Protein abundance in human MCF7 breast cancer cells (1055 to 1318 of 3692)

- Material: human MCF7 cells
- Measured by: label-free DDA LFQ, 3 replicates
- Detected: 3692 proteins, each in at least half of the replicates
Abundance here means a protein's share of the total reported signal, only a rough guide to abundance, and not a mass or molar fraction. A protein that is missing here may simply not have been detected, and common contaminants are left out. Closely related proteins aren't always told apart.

| Gene | Protein | Abundance (ppm) |
| --- | --- | --- |
| PTPA | Serine/threonine-protein phosphatase 2A activator | 93 |
| AP2M1 | AP-2 complex subunit mu | 93 |
| SEC23A | Protein transport protein Sec23A | 93 |
| DHCR24 | Delta(24)-sterol reductase | 93 |
| ANXA1 | Annexin A1 | 93 |
| ATP5F1D | ATP synthase F(1) complex subunit delta, mitochondrial | 93 |
| SERF2 | Small EDRK-rich factor 2 | 93 |
| ACSL3 | Fatty acid CoA ligase Acsl3 | 93 |
| PNPO | Pyridoxine-5'-phosphate oxidase | 92 |
| PSMD5 | 26S proteasome non-ATPase regulatory subunit 5 | 92 |
| ELAPOR1 | Endosome/lysosome-associated apoptosis and autophagy regulator 1 | 92 |
| ACAD9 | Complex I assembly factor ACAD9, mitochondrial | 92 |
| COPE | Coatomer subunit epsilon | 92 |
| ZC3H18 | Zinc finger CCCH domain-containing protein 18 | 92 |
| PTGES2 | Prostaglandin E synthase 2 | 92 |
| GOLGB1 | Golgin subfamily B member 1 | 92 |
| GRHPR | Glyoxylate reductase/hydroxypyruvate reductase | 92 |
| HTATSF1 | 17S U2 SnRNP complex component HTATSF1 | 92 |
| SMARCA4 | SWI/SNF-related matrix-associated actin-dependent regulator of chromatin subfamily A member 4 | 92 |
| SNRPC | U1 small nuclear ribonucleoprotein C | 92 |
| LETM1 | Mitochondrial proton/calcium exchanger protein | 91 |
| EIF3K | Eukaryotic translation initiation factor 3 subunit K | 91 |
| EIF2A | Eukaryotic translation initiation factor 2A | 91 |
| EIF5 | Eukaryotic translation initiation factor 5 | 91 |
| PNPT1 | Polyribonucleotide nucleotidyltransferase 1, mitochondrial | 91 |
| RRS1 | Ribosome biogenesis regulatory protein homolog | 91 |
| BLVRA | Biliverdin reductase A | 91 |
| PRPF4 | U4/U6 small nuclear ribonucleoprotein Prp4 | 90 |
| UGP2 | UTP--glucose-1-phosphate uridylyltransferase | 90 |
| ITGB4 | Integrin beta-4 | 90 |
| UBE2M | NEDD8-conjugating enzyme Ubc12 | 90 |
| LUC7L3 | Luc7-like protein 3 | 90 |
| TK1 | Thymidine kinase, cytosolic | 90 |
| NIT2 | Omega-amidase NIT2 | 90 |
| PRRC2C | Protein PRRC2C | 90 |
| AIMP2 | Aminoacyl tRNA synthase complex-interacting multifunctional protein 2 | 90 |
| DNAJC8 | DnaJ homolog subfamily C member 8 | 89 |
| AFG3L2 | Mitochondrial inner membrane m-AAA protease component AFG3L2 | 89 |
| SPR | Sepiapterin reductase | 89 |
| HMOX2 | Heme oxygenase 2 | 89 |
| MOGS | Mannosyl-oligosaccharide glucosidase | 89 |
| RAB8A | Ras-related protein Rab-8A | 89 |
| TMCO1 | Calcium load-activated calcium channel | 88 |
| SHMT1 | Serine hydroxymethyltransferase, cytosolic | 88 |
| SEC61A1 | Protein transport protein Sec61 subunit alpha isoform 1 | 88 |
| HLA-A | HLA class I histocompatibility antigen, A alpha chain | 88 |
| GLOD4 | Glyoxalase domain-containing protein 4 | 88 |
| SORD | Sorbitol dehydrogenase | 88 |
| USP10 | Ubiquitin carboxyl-terminal hydrolase 10 | 88 |
| CCDC6 | Coiled-coil domain-containing protein 6 | 88 |
| DNAJA2 | DnaJ homolog subfamily A member 2 | 88 |
| LRRFIP1 | Leucine-rich repeat flightless-interacting protein 1 | 87 |
| PDS5A | Sister chromatid cohesion protein PDS5 homolog A | 87 |
| ACAA2 | 3-ketoacyl-CoA thiolase, mitochondrial | 87 |
| ZYX | Zyxin | 87 |
| NUP155 | Nuclear pore complex protein Nup155 | 87 |
| BCAS2 | Pre-mRNA-splicing factor SPF27 | 87 |
| TGM2 | Protein-glutamine gamma-glutamyltransferase 2 | 87 |
| PSMD9 | 26S proteasome non-ATPase regulatory subunit 9 | 86 |
| GAA | Lysosomal alpha-glucosidase | 86 |
| ACOT7 | Cytosolic acyl coenzyme A thioester hydrolase | 86 |
| CAT | Catalase | 86 |
| BRIX1 | Ribosome biogenesis protein BRX1 homolog | 86 |
| WDR43 | WD repeat-containing protein 43 | 86 |
| GSTK1 | Glutathione S-transferase kappa 1 | 86 |
| SEC11A | Signal peptidase complex catalytic subunit SEC11A | 86 |
| PDCD11 | Protein RRP5 homolog | 86 |
| SCRN1 | Secernin-1 | 86 |
| PFDN4 | Prefoldin subunit 4 | 85 |
| TXNRD1 | Thioredoxin reductase 1, cytoplasmic | 85 |
| PRKAR1A | cAMP-dependent protein kinase type I-alpha regulatory subunit | 85 |
| LGALS3BP | Galectin-3-binding protein | 85 |
| TRMT10C | tRNA methyltransferase 10 homolog C | 85 |
| GET3 | ATPase GET3 | 85 |
| PRMT5 | Protein arginine N-methyltransferase 5 | 85 |
| FDXR | NADPH:adrenodoxin oxidoreductase, mitochondrial | 84 |
| EIF3M | Eukaryotic translation initiation factor 3 subunit M | 84 |
| MCTS1 | Malignant T-cell-amplified sequence 1 | 84 |
| SF3B4 | Splicing factor 3B subunit 4 | 84 |
| MTHFD2 | Bifunctional methylenetetrahydrofolate dehydrogenase/cyclohydrolase, mitochondrial | 84 |
| RPS24 | Small ribosomal subunit protein eS24 | 84 |
| TSN | Translin | 84 |
| MLEC | Malectin | 83 |
| ATOX1 | Copper transport protein ATOX1 | 83 |
| HDAC1 | Histone deacetylase 1 | 83 |
| GSTO1 | Glutathione S-transferase omega-1 | 83 |
| METTL13 | eEF1A lysine and N-terminal methyltransferase | 82 |
| FLOT2 | Flotillin-2 | 82 |
| ALDH6A1 | Methylmalonate-semialdehyde/malonate-semialdehyde dehydrogenase [acylating], mitochondrial | 82 |
| DPY30 | Protein dpy-30 homolog | 82 |
| HSBP1 | Heat shock factor-binding protein 1 | 82 |
| SCCPDH | Saccharopine dehydrogenase-like oxidoreductase | 82 |
| METAP1 | Methionine aminopeptidase 1 | 81 |
| ATP2B1 | Plasma membrane calcium-transporting ATPase 1 | 81 |
| PPP6R3 | Serine/threonine-protein phosphatase 6 regulatory subunit 3 | 81 |
| SRP54 | Signal recognition particle subunit SRP54 | 81 |
| EFHD2 | EF-hand domain-containing protein D2 | 81 |
| DDX18 | ATP-dependent RNA helicase DDX18 | 81 |
| TUBB6 | Tubulin beta-6 chain | 81 |
| SPAG9 | C-Jun-amino-terminal kinase-interacting protein 4 | 81 |
| ADH5 | Alcohol dehydrogenase class-3 | 81 |
| MAGED2 | Melanoma-associated antigen D2 | 81 |
| ANXA11 | Annexin A11 | 81 |
| RABL3 | Rab-like protein 3 | 80 |
| UQCRQ | Cytochrome b-c1 complex subunit 8 | 80 |
| UBE2D3/UBE2D2 | Ubiquitin-conjugating enzyme E2 D3 | 80 |
| NAA15 | N-alpha-acetyltransferase 15, NatA auxiliary subunit | 80 |
| AIP | AH receptor-interacting protein | 80 |
| NDUFS3 | NADH dehydrogenase [ubiquinone] iron-sulfur protein 3, mitochondrial | 80 |
| ANP32E | Acidic leucine-rich nuclear phosphoprotein 32 family member E | 80 |
| HEATR1 | HEAT repeat-containing protein 1 | 80 |
| ASS1 | Argininosuccinate synthase | 80 |
| CYFIP1 | Cytoplasmic FMR1-interacting protein 1 | 79 |
| HMGA1 | High mobility group protein HMG-I/HMG-Y | 79 |
| ATP2A3 | Sarcoplasmic/endoplasmic reticulum calcium ATPase 3 | 79 |
| UBE2I | SUMO-conjugating enzyme UBC9 | 79 |
| SEC16A | Protein transport protein Sec16A | 79 |
| PGLS | 6-phosphogluconolactonase | 79 |
| CLUH | Clustered mitochondria protein homolog | 79 |
| TMEM109 | Voltage-gated monoatomic cation channel TMEM109 | 79 |
| PLOD3 | Multifunctional procollagen lysine hydroxylase and glycosyltransferase LH3 | 79 |
| GNA13 | Guanine nucleotide-binding protein subunit alpha-13 | 79 |
| CYB5R3 | NADH-cytochrome b5 reductase 3 | 79 |
| PFDN5 | Prefoldin subunit 5 | 79 |
| CMPK1 | UMP-CMP kinase | 79 |
| NAGK | N-acetyl-D-glucosamine kinase | 78 |
| VPS45 | Vacuolar protein sorting-associated protein 45 | 78 |
| SLC7A2 | Cationic amino acid transporter 2 | 78 |
| PGM2 | Phosphopentomutase | 78 |
| MGST1 | Microsomal glutathione S-transferase 1 | 78 |
| FARSA | Phenylalanine--tRNA ligase alpha subunit | 78 |
| CRABP1 | Cellular retinoic acid-binding protein 1 | 77 |
| SYTL2 | Synaptotagmin-like protein 2 | 77 |
| TBL2 | Transducin beta-like protein 2 | 77 |
| DDRGK1 | DDRGK domain-containing protein 1 | 77 |
| SNX1 | Sorting nexin-1 | 77 |
| PREP | Prolyl endopeptidase | 77 |
| PTRH2 | Peptidyl-tRNA hydrolase 2, mitochondrial | 77 |
| TCERG1 | Transcription elongation regulator 1 | 77 |
| MANF | Mesencephalic astrocyte-derived neurotrophic factor | 77 |
| NSFL1C | NSFL1 cofactor p47 | 77 |
| MSH2 | DNA mismatch repair protein Msh2 | 77 |
| CAV1 | Caveolin-1 | 77 |
| GORASP2 | Golgi reassembly-stacking protein 2 | 77 |
| PABPC4 | Polyadenylate-binding protein 4 | 76 |
| COPS3 | COP9 signalosome complex subunit 3 | 76 |
| PFN2 | Profilin-2 | 76 |
| GNAI3 | Guanine nucleotide-binding protein G(i) subunit alpha-3 | 76 |
| IDE | Insulin-degrading enzyme | 76 |
| CD44 | CD44 antigen | 76 |
| CCAR1 | Cell division cycle and apoptosis regulator protein 1 | 76 |
| UBE2Z | Ubiquitin-conjugating enzyme E2 Z | 75 |
| TMED7 | Transmembrane emp24 domain-containing protein 7 | 75 |
| PHGDH | D-3-phosphoglycerate dehydrogenase | 75 |
| MTA1 | Metastasis-associated protein MTA1 | 75 |
| MYDGF | Myeloid-derived growth factor | 75 |
| ALDH5A1 | Succinate-semialdehyde dehydrogenase, mitochondrial | 75 |
| MAPK1 | Mitogen-activated protein kinase 1 | 75 |
| TBRG4 | FAST kinase domain-containing protein 4 | 75 |
| ACTL6A | Actin-like protein 6A | 75 |
| CYB5R1 | NADH-cytochrome b5 reductase 1 | 74 |
| GLB1 | Beta-galactosidase | 74 |
| PAPSS1 | Bifunctional 3'-phosphoadenosine 5'-phosphosulfate synthase 1 | 74 |
| TMEM165 | Putative divalent cation/proton antiporter TMEM165 | 74 |
| YLPM1 | YLP motif-containing protein 1 | 74 |
| VAT1 | Synaptic vesicle membrane protein VAT-1 homolog | 74 |
| ELAC2 | Zinc phosphodiesterase ELAC protein 2 | 74 |
| ACAA1 | 3-ketoacyl-CoA thiolase, peroxisomal | 74 |
| PRPF3 | U4/U6 small nuclear ribonucleoprotein Prp3 | 74 |
| MSH6 | DNA mismatch repair protein Msh6 | 74 |
| SUPT5H | Transcription elongation factor SPT5 | 73 |
| TFG | Protein TFG | 73 |
| VBP1 | Prefoldin subunit 3 | 73 |
| MISP | Mitotic interactor and substrate of PLK1 | 73 |
| RAB18 | Ras-related protein Rab-18 | 73 |
| TMED9 | Transmembrane emp24 domain-containing protein 9 | 73 |
| DNPH1 | 5-hydroxymethyl-dUMP N-hydrolase | 73 |
| POP1 | Ribonucleases P/MRP protein subunit POP1 | 73 |
| RRM2 | Ribonucleoside-diphosphate reductase subunit M2 | 73 |
| NUDT5 | ADP-sugar pyrophosphatase | 73 |
| NRAS | GTPase NRas | 72 |
| CPSF7 | Cleavage and polyadenylation specificity factor subunit 7 | 72 |
| SLC39A6 | Zinc transporter ZIP6 | 72 |
| PAWR | PRKC apoptosis WT1 regulator protein | 72 |
| SULT2B1 | Sulfotransferase 2B1 | 72 |
| CARHSP1 | Calcium-regulated heat-stable protein 1 | 71 |
| NDUFS2 | NADH dehydrogenase [ubiquinone] iron-sulfur protein 2, mitochondrial | 71 |
| CYB5B | Cytochrome b5 type B | 71 |
| EIF2AK2 | Interferon-induced, double-stranded RNA-activated protein kinase | 71 |
| MBNL1 | Muscleblind-like protein 1 | 71 |
| SURF4 | Surfeit locus protein 4 | 71 |
| SCARB2 | Lysosome membrane protein 2 | 71 |
| SNX3 | Sorting nexin-3 | 71 |
| NDUFA8 | NADH dehydrogenase [ubiquinone] 1 alpha subcomplex subunit 8 | 70 |
| VPS29 | Vacuolar protein sorting-associated protein 29 | 70 |
| F11R | Junctional adhesion molecule A | 70 |
| ITPR3 | Inositol 1,4,5-trisphosphate-gated calcium channel ITPR3 | 70 |
| SUMO1 | Small ubiquitin-related modifier 1 | 70 |
| SLC12A2 | Solute carrier family 12 member 2 | 70 |
| MRPL13 | Large ribosomal subunit protein uL13m | 70 |
| POLDIP2 | Polymerase delta-interacting protein 2 | 70 |
| PYCARD | Apoptosis-associated speck-like protein containing a CARD | 70 |
| UHRF1 | E3 ubiquitin-protein ligase UHRF1 | 70 |
| YBX3 | Y-box-binding protein 3 | 70 |
| COA7 | Cytochrome c oxidase assembly factor 7 | 70 |
| AKR7A2 | Aflatoxin B1 aldehyde reductase member 2 | 69 |
| CYP51A1 | Lanosterol 14-alpha demethylase | 69 |
| TRA2A | Transformer-2 protein homolog alpha | 69 |
| ARFGAP1 | ADP-ribosylation factor GTPase-activating protein 1 | 69 |
| PDLIM7 | PDZ and LIM domain protein 7 | 69 |
| SPTBN2 | Spectrin beta chain, non-erythrocytic 2 | 69 |
| ABCF2 | ATP-binding cassette sub-family F member 2 | 69 |
| DDX54 | ATP-dependent RNA helicase DDX54 | 69 |
| SEPTIN11 | Septin-11 | 69 |
| WDR12 | Ribosome biogenesis protein WDR12 | 68 |
| WDR18 | WD repeat-containing protein 18 | 68 |
| UBQLN1 | Ubiquilin-1 | 68 |
| GATAD2A | Transcriptional repressor p66-alpha | 68 |
| NDUFA9 | NADH dehydrogenase [ubiquinone] 1 alpha subcomplex subunit 9, mitochondrial | 68 |
| FLOT1 | Flotillin-1 | 68 |
| USO1 | General vesicular transport factor p115 | 68 |
| ZC3HAV1 | Zinc finger CCCH-type antiviral protein 1 | 68 |
| DDX24 | ATP-dependent RNA helicase DDX24 | 68 |
| DLAT | Dihydrolipoyllysine-residue acetyltransferase component of pyruvate dehydrogenase complex, mitochondrial | 68 |
| RAVER1 | Ribonucleoprotein PTB-binding 1 | 68 |
| GPD1L | Glycerol-3-phosphate dehydrogenase 1-like protein | 68 |
| EIF3J | Eukaryotic translation initiation factor 3 subunit J | 68 |
| CLINT1 | Clathrin interactor 1 | 68 |
| NDUFB10 | NADH dehydrogenase [ubiquinone] 1 beta subcomplex subunit 10 | 68 |
| SON | Protein SON | 68 |
| GFUS | GDP-L-fucose synthase | 68 |
| SPCS3 | Signal peptidase complex subunit 3 | 67 |
| PSMD8 | 26S proteasome non-ATPase regulatory subunit 8 | 67 |
| BSG | Basigin | 67 |
| DNAJC9 | DnaJ homolog subfamily C member 9 | 67 |
| NUDCD1 | NudC domain-containing protein 1 | 67 |
| HEXA | Beta-hexosaminidase subunit alpha | 67 |
| LMAN1 | Protein ERGIC-53 | 67 |
| SNX5 | Sorting nexin-5 | 67 |
| MRPS22 | Small ribosomal subunit protein mS22 | 67 |
| STT3B | Dolichyl-diphosphooligosaccharide--protein glycosyltransferase subunit STT3B | 67 |
| RPA2 | Replication protein A 32 kDa subunit | 67 |
| LYPLA1 | Acyl-protein thioesterase 1 | 67 |
| BUD31 | Protein BUD31 homolog | 67 |
| CLPX | ATP-dependent clpX-like chaperone, mitochondrial | 67 |
| PRKAR2A | cAMP-dependent protein kinase type II-alpha regulatory subunit | 66 |
| PICALM | Phosphatidylinositol-binding clathrin assembly protein | 66 |
| EPHX1 | Epoxide hydrolase 1 | 66 |
| RAB35 | Ras-related protein Rab-35 | 66 |
| ARL3 | ADP-ribosylation factor-like protein 3 | 66 |
| KDM1A | Lysine-specific histone demethylase 1A | 66 |
| POLR2B | DNA-directed RNA polymerase II subunit RPB2 | 66 |
| SUGT1 | Protein SGT1 homolog | 66 |
| FAM50A | Protein FAM50A | 66 |
| CSNK1A1 | Casein kinase I isoform alpha | 66 |
| NUP205 | Nuclear pore complex protein Nup205 | 65 |
| SF3B6 | Splicing factor 3B subunit 6 | 65 |
| CNOT1 | CCR4-NOT transcription complex subunit 1 | 65 |
| AP1M2 | AP-1 complex subunit mu-2 | 65 |
| UBE2V1 | Ubiquitin-conjugating enzyme E2 variant 1 | 65 |
| LSM8 | U6 snRNA-associated Sm-like protein LSm8 | 65 |
| PRPF31 | U4/U6 small nuclear ribonucleoprotein Prp31 | 65 |
| ZC3H14 | Zinc finger CCCH domain-containing protein 14 | 65 |
| TMED3 | Transmembrane emp24 domain-containing protein 3 | 65 |